A0A287HJI7 Phospho-2-dehydro-3-deoxyheptonate aldolase in Hordeum vulgare

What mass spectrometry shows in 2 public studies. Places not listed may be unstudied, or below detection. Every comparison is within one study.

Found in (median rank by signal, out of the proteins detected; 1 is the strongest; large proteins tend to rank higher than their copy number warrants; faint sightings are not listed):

- root; no. 200 of 1900 (1 study)
- root tip; no. 410 of 3900 (1 study)
- shoot; no. 380 of 1800 (1 study)

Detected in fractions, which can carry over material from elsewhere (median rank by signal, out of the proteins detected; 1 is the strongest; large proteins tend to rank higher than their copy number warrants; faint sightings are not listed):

- root tip, chromosome-depleted fraction; no. 280 of 4200 (1 study)
- root tip, chromosomes; no. 420 of 3400 (1 study)

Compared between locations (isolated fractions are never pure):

- shoot vs root, untreated — Hordeum vulgare — 1.8-fold lower (n=3)